== Sbf1, SET binding factor 1 in Rattus norvegicus ==

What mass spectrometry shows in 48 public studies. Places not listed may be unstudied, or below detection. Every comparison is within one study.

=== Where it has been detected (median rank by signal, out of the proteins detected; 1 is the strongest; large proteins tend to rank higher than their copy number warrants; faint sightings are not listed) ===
• hippocampus  rank 470 of 4400 (9 studies, middle half 290 to 920)
• medial prefrontal cortex  rank 510 of 4500 (1 study)
• frontal cortex  rank 840 of 5800 (2 studies, 400 to 1300)
• medial amygdala  rank 770 of 4500 (1 study)
• neurointermediate lobe of pituitary  rank 1200 of 7400 (2 studies, 1100 to 1200)
• cerebellum molecular layer  rank 1000 of 5100 (1 study)
• neocortex  rank 860 of 3300 (1 study)
• nucleus accumbens  rank 1200 of 5900 (2 studies, 440 to 2000)
• cerebellar white matter  rank 1100 of 4900 (1 study)
• trigeminal ganglion  rank 1200 of 4800 (1 study)
• cortical neurons  rank 1200 of 4700 (1 study)
• cerebral cortex  rank 1100 of 3900 (1 study)
• spinal cord  rank 1600 of 6700 (2 studies, 1400 to 1900)
• brain  rank 1300 of 3300 (5 studies, 620 to 1600)
• astrocytes  rank 2000 of 3700 (1 study)
• oligodendrocyte precursor cells  rank 2000 of 3400 (1 study)
• INS-1 cells  rank 2600 of 5000 (1 study)
• liver  rank 2200 of 3700 (5 studies, 1200 to 3800)
• INS-1E cells  rank 4100 of 10000 (1 study)
• heart  rank 3100 of 5500 (2 studies, 2600 to 3600)
• bone marrow mesenchymal stromal cells  rank 3600 of 7300 (1 study)
• glomerulus  rank 3500 of 6200 (1 study)
• left ventricle  rank 3700 of 5400 (1 study)
• kidney  rank 4400 of 7600 (2 studies, 3700 to 5200)
• kidney tubules  rank 3900 of 5900 (1 study)
• cultured neuronal cells  rank 4000 of 6300 (1 study)
• left atrium  rank 3800 of 5600 (1 study)
• right atrium  rank 3900 of 5700 (1 study)
• NR8383 cells  rank 4000 of 6000 (1 study)
• primitive heart tube  rank 4800 of 7100 (1 study)

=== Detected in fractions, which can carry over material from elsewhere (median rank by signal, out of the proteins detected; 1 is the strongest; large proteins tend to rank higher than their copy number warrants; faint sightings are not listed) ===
• frontal cortex, synaptosomes  rank 370 of 6700 (1 study)
• brain, synaptic vesicles  rank 400 of 3200 (1 study)
• hippocampus, synaptoneurosomes  rank 460 of 3800 (1 study)
• L6 myoblasts, membranes  rank 940 of 6200 (1 study)

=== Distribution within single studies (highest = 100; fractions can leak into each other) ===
• tumor cell spheroids 100, angiotumoroids 69, microvascular fragment spheroids 46

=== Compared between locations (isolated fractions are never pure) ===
• brain vs liver — Rattus norvegicus — quantified only in brain (n=3)

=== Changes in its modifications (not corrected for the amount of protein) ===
• S1047 phosphorylation (M0RAP5): TPA vs untreated — differentiated rat L6 myotubes — 4.4x higher (n=3)
• S1047 phosphorylation (M0RAP5): hyperosmotic stress vs untreated — differentiated rat L6 myotubes — 5.9x higher (n=3)
• S1120 phosphorylation (M0RAP5): aripiprazole vs untreated — differentiated rat L6 myotubes — 2.1x higher (n=4)
• S20 phosphorylation (M0RAP5): hyperosmotic stress vs untreated — differentiated rat L6 myotubes — 2.4x higher (n=3)
• T1117 phosphorylation (M0RAP5): aripiprazole vs untreated — differentiated rat L6 myotubes — 2.1x higher (n=4)
• T1137 phosphorylation (M0RAP5): aripiprazole vs untreated — differentiated rat L6 myotubes — 1.5x higher (n=4)
• T1137 phosphorylation (M0RAP5): hyperosmotic stress vs untreated — differentiated rat L6 myotubes — 5.5x lower (n=3)